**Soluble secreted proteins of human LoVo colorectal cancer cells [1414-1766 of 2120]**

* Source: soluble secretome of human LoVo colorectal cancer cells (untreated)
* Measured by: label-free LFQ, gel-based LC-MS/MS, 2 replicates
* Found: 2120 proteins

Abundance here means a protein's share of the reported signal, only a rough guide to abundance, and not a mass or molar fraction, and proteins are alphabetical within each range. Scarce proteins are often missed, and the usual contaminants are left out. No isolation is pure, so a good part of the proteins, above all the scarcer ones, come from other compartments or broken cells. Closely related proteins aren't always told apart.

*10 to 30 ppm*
Gene name	Description
ABCF2	ATP-binding cassette sub-family F member 2
ABHD11	sn-1-specific diacylglycerol lipase ABHD11
ACIN1	Apoptotic chromatin condensation inducer in the nucleus
ACOT1/ACOT2	Acyl-coenzyme A thioesterase 1
ACVR1B/ACVR1C	Activin receptor type-1B
ACYP2	Acylphosphatase-2
ADD1/ADD2	Alpha-adducin
AGO2	Protein argonaute-2
AK3	GTP:AMP phosphotransferase AK3, mitochondrial
AKR1C1/AKR1C4	Aldo-keto reductase family 1 member C1
ALPG	Alkaline phosphatase, germ cell type
ALPP	Alkaline phosphatase, placental type
AP1M1	AP-1 complex subunit mu-1
AP1S1	AP-1 complex subunit sigma-1A
AP2S1	AP-2 complex subunit sigma
AP3M1	AP-3 complex subunit mu-1
ARFIP1	Arfaptin-1
ARHGAP18	Rho GTPase-activating protein 18
ARHGEF1	Rho guanine nucleotide exchange factor 1
ARIH2	E3 ubiquitin-protein ligase ARIH2
ARRB1	Beta-arrestin-1
ATP6V1C1	V-type proton ATPase subunit C 1
ATP6V1E1/ATP6V1E2	V-type proton ATPase subunit E 1
ATP6V1G1/ATP6V1G2	V-type proton ATPase subunit G 1
ATRN	Attractin
B3GAT3/B3GAT2	Galactosylgalactosylxylosylprotein 3-beta-glucuronosyltransferase 3
BACC1	BPTF-associated chromatin complex component 1
BCAP31	B-cell receptor-associated protein 31
BCAT1	Branched-chain-amino-acid aminotransferase, cytosolic
BMP7	Bone morphogenetic protein 7
BRCC3	Lys-63-specific deubiquitinase BRCC36
BTF3L4	Transcription factor BTF3 homolog 4
BZW1	eIF5-mimic protein 2
C1GALT1C1	C1GALT1-specific chaperone 1
C1R	Complement C1r subcomponent
CA13	Carbonic anhydrase 13
CA9	Carbonic anhydrase 9
CAPS	Calcyphosin
CARM1	Histone-arginine methyltransferase CARM1
CCAR2	Cell cycle and apoptosis regulator protein 2
CCDC25	Coiled-coil domain-containing protein 25
CCNK	Cyclin-K
CDC40	Pre-mRNA-processing factor 17
CDC73	Parafibromin
CDH3	Cadherin-3
CDK7/DCLK3	Cyclin-dependent kinase 7
CDV3	Protein CDV3 homolog
CEACAM1/CEACAM8	Cell adhesion molecule CEACAM1
CELF1/CELF2	CUGBP Elav-like family member 1
CHCHD2/CHCHD2P9	Coiled-coil-helix-coiled-coil-helix domain-containing protein 2
CHD4	Chromodomain-helicase-DNA-binding protein 4
CIAO2A	Cytosolic iron-sulfur assembly component 2A
CIRBP	Cold-inducible RNA-binding protein
CKAP5	Cytoskeleton-associated protein 5
CLDN2	Claudin-2
CNN3	Calponin-3
CNOT1	CCR4-NOT transcription complex subunit 1
CNPY3	Protein canopy homolog 3
COL18A1	Collagen alpha-1(XVIII) chain
COLGALT1	Procollagen galactosyltransferase 1
COPS7A	COP9 signalosome complex subunit 7a
COPS7B	COP9 signalosome complex subunit 7b
CPE	Carboxypeptidase E
CPSF1	Cleavage and polyadenylation specificity factor subunit 1
CSDE1	Cold shock domain-containing protein E1
CSNK2B	Casein kinase II subunit beta
CSTF2	Cleavage stimulation factor subunit 2
CTBS	Di-N-acetylchitobiase
CTNNBL1	Beta-catenin-like protein 1
CTR9	RNA polymerase-associated protein CTR9 homolog
DBNL	Drebrin-like protein
DCTN1	Dynactin subunit 1
DDAH2	Putative hydrolase DDAH2
DDC	Aromatic-L-amino-acid decarboxylase
DDI2	Protein DDI1 homolog 2
DDX39A	ATP-dependent RNA helicase DDX39A
DDX46	Probable ATP-dependent RNA helicase DDX46
DEK	Protein DEK
DFFA	DNA fragmentation factor subunit alpha
DHPS	Deoxyhypusine synthase
DHRS11	Dehydrogenase/reductase SDR family member 11
DHX36	ATP-dependent DNA/RNA helicase DHX36
DNAJA1	DnaJ homolog subfamily A member 1
DNAJB1	DnaJ homolog subfamily B member 1
DPCD	Protein DPCD
EGFR	Epidermal growth factor receptor
EIF4EBP1	Eukaryotic translation initiation factor 4E-binding protein 1
EIF4G2	Eukaryotic translation initiation factor 4 gamma 2
EMD	Emerin
EMG1	Ribosomal RNA small subunit methyltransferase NEP1
ENAH/EVL	Protein enabled homolog
EPS8L3	Epidermal growth factor receptor kinase substrate 8-like protein 3
ETFB	Electron transfer flavoprotein subunit beta
ETHE1	Persulfide dioxygenase ETHE1, mitochondrial
EXOSC2	Exosome complex component RRP4
EXOSC4	Exosome complex component RRP41
EXOSC5	Exosome complex component RRP46
EXOSC8	Exosome complex component RRP43
EXOSC9	Exosome complex component RRP45
EXT1/EXTL1	Exostosin-1
EXTL2	Exostosin-like 2
FAHD1	Oxaloacetate tautomerase FAHD1, mitochondrial
FAM136A	Protein FAM136A
FAM20B	Glycosaminoglycan xylosylkinase
FAM98A	Protein FAM98A
FARSB	Phenylalanine--tRNA ligase beta subunit
FBLN5	Fibulin-5
FCHO2	F-BAR domain only protein 2
FLII	Protein flightless-1 homolog
FLT1	Vascular endothelial growth factor receptor 1
FN3K	Fructosamine-3-kinase
FNTA	Protein farnesyltransferase/geranylgeranyltransferase type-1 subunit alpha
FST	Follistatin
FSTL1	Follistatin-related protein 1
FUCA1	Tissue alpha-L-fucosidase
GAA	Lysosomal alpha-glucosidase
GALK2	N-acetylgalactosamine kinase
GALNS	N-acetylgalactosamine-6-sulfatase
GALNT4	Polypeptide N-acetylgalactosaminyltransferase 4
GCA	Grancalcin
GCNT1	Beta-1,3-galactosyl-O-glycosyl-glycoprotein beta-1,6-N-acetylglucosaminyltransferase
GCSH	Glycine cleavage system H protein, mitochondrial
GIPC1	PDZ domain-containing protein GIPC1
GLTP	Glycolipid transfer protein
GMDS	GDP-mannose 4,6 dehydratase
GNAI3	Guanine nucleotide-binding protein G(i) subunit alpha-3
GNPTG	N-acetylglucosamine-1-phosphotransferase subunit gamma
GOLGA3	Golgin subfamily A member 3
GRPEL1	GrpE protein homolog 1, mitochondrial
GTF2F1	General transcription factor IIF subunit 1
GTF2F2	General transcription factor IIF subunit 2
GTF2I/GTF2IRD2/GTF2IRD2B	General transcription factor II-I
GXYLT1	Glucoside xylosyltransferase 1
H2AC6/H2AC25/H2AC4	Histone H2A type 1-C
H2AZ2/H2AZ1	Histone H2A.V
HDDC2	5'-deoxynucleotidase HDDC2
HDHD2	Haloacid dehalogenase-like hydrolase domain-containing protein 2
HDHD3	Haloacid dehalogenase-like hydrolase domain-containing protein 3
HEPH	Hephaestin
HINT2	Adenosine 5'-monophosphoramidase HINT2
HLA-C	HLA class I histocompatibility antigen, C alpha chain
HNMT	Histamine N-methyltransferase
HPCAL1/HPCA/NCALD	Hippocalcin-like protein 1
HTATIP2	Protein HTATIP2
HUWE1	E3 ubiquitin-protein ligase HUWE1
IARS2	Isoleucine--tRNA ligase, mitochondrial
IDH2	Isocitrate dehydrogenase [NADP], mitochondrial
IGBP1	Immunoglobulin-binding protein 1
IL1RAP	Interleukin-1 receptor accessory protein
IL1RN	Interleukin-1 receptor antagonist protein
IPO4	Importin-4
ISG20	Interferon-stimulated gene 20 kDa protein
ISM2	Isthmin-2
ITM2B	Integral membrane protein 2B
JAG1	Protein jagged-1
KIF15	Kinesin-like protein KIF15
KLC1	Kinesin light chain 1
KLK11	Kallikrein-11
LAMTOR1	Ragulator complex protein LAMTOR1
LAMTOR2	Ragulator complex protein LAMTOR2
LARP1/LARP1B	La-related protein 1
LGALS8	Galectin-8
LGALS9/LGALS9B/LGALS9C	Galectin-9
LGALSL	Galectin-related protein
LRP6	Low-density lipoprotein receptor-related protein 6
LSM12	Protein LSM12
LSM4	U6 snRNA-associated Sm-like protein LSm4
LXN	Latexin
MAN1A1	Mannosyl-oligosaccharide 1,2-alpha-mannosidase IA
MAN2B1	Lysosomal alpha-mannosidase
MAN2B2	Epididymis-specific alpha-mannosidase
MANBA	Beta-mannosidase
MARCKSL1	MARCKS-related protein
MBTPS1	Membrane-bound transcription factor site-1 protease
MCM3	DNA replication licensing factor MCM3
MCM7	DNA replication licensing factor MCM7
MCMBP	Mini-chromosome maintenance complex-binding protein
METAP1	Methionine aminopeptidase 1
MGAT1	Alpha-1,3-mannosyl-glycoprotein 2-beta-N-acetylglucosaminyltransferase
MICB	MHC class I polypeptide-related sequence B
MPST	3-mercaptopyruvate sulfurtransferase
MRRF	Ribosome-recycling factor, mitochondrial
MTDH	Protein LYRIC
NAA15/NAA16	N-alpha-acetyltransferase 15, NatA auxiliary subunit
NAA20	N-alpha-acetyltransferase 20
NAA35	N-alpha-acetyltransferase 35, NatC auxiliary subunit
NAE1	NEDD8-activating enzyme E1 regulatory subunit
NAPRT	Nicotinate phosphoribosyltransferase
NCBP2	Nuclear cap-binding protein subunit 2
NDRG2	Protein NDRG2
NDUFV2	NADH dehydrogenase [ubiquinone] flavoprotein 2, mitochondrial
NHERF2	Na(+)/H(+) exchange regulatory cofactor NHE-RF2
NHLRC2	NHL repeat-containing protein 2
NIBAN1	Protein Niban 1
NIP7	60S ribosome subunit biogenesis protein NIP7 homolog
NLE1	Notchless protein homolog 1
NMT1/NMT2	Glycylpeptide N-tetradecanoyltransferase 1
NOMO1	BOS complex subunit NOMO1
NOP2	28S rRNA (cytosine(4447)-C(5))-methyltransferase
NR2C2AP	Nuclear receptor 2C2-associated protein
NRCAM	Neuronal cell adhesion molecule
NRDC	Nardilysin
NRP1	Neuropilin-1
NSUN2	RNA cytosine C(5)-methyltransferase NSUN2
NUDT19	Acyl-coenzyme A diphosphatase NUDT19
NUP50	Nuclear pore complex protein Nup50
NUP93	Nuclear pore complex protein Nup93
OGA	Protein O-GlcNAcase
OSTF1	Osteoclast-stimulating factor 1
PAAF1	Proteasomal ATPase-associated factor 1
PABPN1/BCL2L2/PABPN1L	Polyadenylate-binding protein 2
PAPOLA/PAPOLB	Poly(A) polymerase alpha
PAXX	Protein PAXX
PBK	Lymphokine-activated killer T-cell-originated protein kinase
PCDHAC2	Protocadherin alpha-C2
PCID2	PCI domain-containing protein 2
PCSK6	Proprotein convertase subtilisin/kexin type 6
PCYT2	Ethanolamine-phosphate cytidylyltransferase
PDCD4	Programmed cell death protein 4
PDCL3	Phosducin-like protein 3
PDGFB	Platelet-derived growth factor subunit B
PDGFC	Platelet-derived growth factor C
PDIA5	Protein disulfide-isomerase A5
PFDN4	Prefoldin subunit 4
PFKL	ATP-dependent 6-phosphofructokinase, liver type
PGAM5	Serine/threonine-protein phosphatase PGAM5, mitochondrial
PICALM/SNAP91	Phosphatidylinositol-binding clathrin assembly protein
PKP3	Plakophilin-3
PLAA	Phospholipase A-2-activating protein
PLAUR	Urokinase plasminogen activator surface receptor
PLCB3	1-phosphatidylinositol 4,5-bisphosphate phosphodiesterase beta-3
PMVK	Phosphomevalonate kinase
POLR1C	DNA-directed RNA polymerases I and III subunit RPAC1
POLR2A	DNA-directed RNA polymerase II subunit RPB1
POLR2D	DNA-directed RNA polymerase II subunit RPB4
PPIE	Peptidyl-prolyl cis-trans isomerase E
PPM1A	Protein phosphatase 1A
PPP4C	Serine/threonine-protein phosphatase 4 catalytic subunit
PPP4R3A	Serine/threonine-protein phosphatase 4 regulatory subunit 3A
PPP6C	Serine/threonine-protein phosphatase 6 catalytic subunit
PPWD1	Peptidylprolyl isomerase domain and WD repeat-containing protein 1
PRKACA/PRKACB	cAMP-dependent protein kinase catalytic subunit alpha
PRKAR2A/PRKAR2B	cAMP-dependent protein kinase type II-alpha regulatory subunit
PRPF4	U4/U6 small nuclear ribonucleoprotein Prp4
PRPS2	Ribose-phosphate pyrophosphokinase 2
PRPSAP2	Phosphoribosyl pyrophosphate synthase-associated protein 2
PSMC3	26S proteasome regulatory subunit 6A
PSMF1	Proteasome inhibitor PI31 subunit
PSMG3	Proteasome assembly chaperone 3
PTPRG	Receptor-type tyrosine-protein phosphatase gamma
PTRHD1	Putative peptidyl-tRNA hydrolase PTRHD1
PUS1	Pseudouridylate synthase 1 homolog
PUS7	Pseudouridylate synthase 7 homolog
PYCR1/PYCR2	Pyrroline-5-carboxylate reductase 1, mitochondrial
QNG1	Queuosine 5'-phosphate N-glycosylase/hydrolase
QTRT1	Queuine tRNA-ribosyltransferase catalytic subunit 1
RAB1A	Ras-related protein Rab-1A
RAB21	Ras-related protein Rab-21
RAB22A/RAB31	Ras-related protein Rab-22A
RABGGTA	Geranylgeranyl transferase type-2 subunit alpha
RAD21/RAD21L1	Double-strand-break repair protein rad21 homolog
RAD23A	UV excision repair protein RAD23 homolog A
RALB	Ras-related protein Ral-B
RALY	RNA-binding protein Raly
RANBP3	Ran-binding protein 3
RAP1GDS1	Rap1 GTPase-GDP dissociation stimulator 1
RBM4/RBM4B	RNA-binding protein 4
RBMXL1	RNA binding motif protein, X-linked-like-1
ROBO2	Roundabout homolog 2
ROCK1	Rho-associated protein kinase 1
RPA3	Replication protein A 14 kDa subunit
RPE	Ribulose-phosphate 3-epimerase
RPL21	Large ribosomal subunit protein eL21
RPL24	Large ribosomal subunit protein eL24
RPL28	Large ribosomal subunit protein eL28
RPL31	Large ribosomal subunit protein eL31
RPL38	Large ribosomal subunit protein eL38
RPL7A	Large ribosomal subunit protein eL8
RRM2	Ribonucleoside-diphosphate reductase subunit M2
RTN4RL2	Reticulon-4 receptor-like 2
S100A13	Protein S100-A13
SAAL1	Protein SAAL1
SARG	Specifically androgen-regulated gene protein
SCPEP1	Retinoid-inducible serine carboxypeptidase
SCRN1	Secernin-1
SEC24A	Protein transport protein Sec24A
SEMA4G	Semaphorin-4G
SERINC5	Serine incorporator 5
SERPINB8	Serpin B8
SETD7	Histone-lysine N-methyltransferase SETD7
SF3B5	Splicing factor 3B subunit 5
SH3BGRL2	SH3 domain-binding glutamic acid-rich-like protein 2
SH3KBP1	SH3 domain-containing kinase-binding protein 1
SHH	Sonic hedgehog protein
SHISA5	Protein shisa-5
SMC4	Structural maintenance of chromosomes protein 4
SMPDL3B	Acid sphingomyelinase-like phosphodiesterase 3b
SMYD5	Protein-lysine N-trimethyltransferase SMYD5
SNRNP40	U5 small nuclear ribonucleoprotein 40 kDa protein
SNW1	SNW domain-containing protein 1
SNX6	Sorting nexin-6
SOSTDC1	Sclerostin domain-containing protein 1
SPAG9/MAPK8IP3	C-Jun-amino-terminal kinase-interacting protein 4
SPRING1	SREBP regulating gene protein
SPTBN2	Spectrin beta chain, non-erythrocytic 2
SRSF6	Serine/arginine-rich splicing factor 6
SSU72	RNA polymerase II subunit A C-terminal domain phosphatase SSU72
STAG2	Cohesin subunit SA-2
STAMBP	STAM-binding protein
STAU1	Double-stranded RNA-binding protein Staufen homolog 1
STK24	Serine/threonine-protein kinase 24
STXBP2	Syntaxin-binding protein 2
SUCLG2	Succinate--CoA ligase [GDP-forming] subunit beta, mitochondrial
SUMO1	Small ubiquitin-related modifier 1
TAF15	TATA-binding protein-associated factor 2N
TARDBP	TAR DNA-binding protein 43
TCOF1	Treacle protein
TGFB2	Transforming growth factor beta-2 proprotein
TGFBR3	Transforming growth factor beta receptor type 3
THSD4	Thrombospondin type-1 domain-containing protein 4
TMEM132A	Transmembrane protein 132A
TOM1L1	TOM1-like protein 1
TOMM34	Mitochondrial import receptor subunit TOM34
TP53BP1	TP53-binding protein 1
TRMT112	Multifunctional methyltransferase subunit TRM112-like protein
TSTD1	Thiosulfate:glutathione sulfurtransferase
TTC9C	Tetratricopeptide repeat protein 9C
TUBA1C	Tubulin alpha-1C chain
UBAP2L	Ubiquitin-associated protein 2-like
UBE2S	Ubiquitin-conjugating enzyme E2 S
UBE2Z	Ubiquitin-conjugating enzyme E2 Z
UBE3A	Ubiquitin-protein ligase E3A
UBFD1	Ubiquitin domain-containing protein UBFD1
UBQLN1	Ubiquilin-1
UFD1	Ubiquitin recognition factor in ER-associated degradation protein 1
ULBP3/ULBP1	UL16-binding protein 3
UNC45A	Protein unc-45 homolog A
UPP1	Uridine phosphorylase 1
USP10	Ubiquitin carboxyl-terminal hydrolase 10
USP9X	Ubiquitin carboxyl-terminal hydrolase 9X
UXS1	UDP-glucuronic acid decarboxylase 1
VPS25	Vacuolar protein-sorting-associated protein 25
VPS26B	Vacuolar protein sorting-associated protein 26B
VPS37B	Vacuolar protein sorting-associated protein 37B
VWA2	von Willebrand factor A domain-containing protein 2
WDR43	WD repeat-containing protein 43
WDR48	WD repeat-containing protein 48
XYLT2	Xylosyltransferase 2
YLPM1	YLP motif-containing protein 1
YTHDF2	YTH domain-containing family protein 2
ZFR	Zinc finger RNA-binding protein
ZG16B	Pancreatic adenocarcinoma up-regulated factor
ZPR1	Zinc finger protein ZPR1